# Dmel\CG4984, FI18012p1, Drosophila melanogaster [E1JGK3]

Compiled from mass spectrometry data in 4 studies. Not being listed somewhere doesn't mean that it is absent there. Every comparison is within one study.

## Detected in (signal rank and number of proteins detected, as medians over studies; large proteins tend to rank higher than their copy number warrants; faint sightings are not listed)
* flight muscle  #1100 of 2200 (1 study)
* prepupa  #3000 of 6900 (1 study)
* larva  #3000 of 5100 (2 studies, 2500 to 3500)

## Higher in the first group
* heterozygous dilp1 mutation vs mtDNA mutator alone — whole third instar Drosophila melanogaster larvae — 1.5x (n=4)

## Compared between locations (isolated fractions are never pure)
* jump muscle vs flight muscle — Drosophila melanogaster — 4x higher (n=2)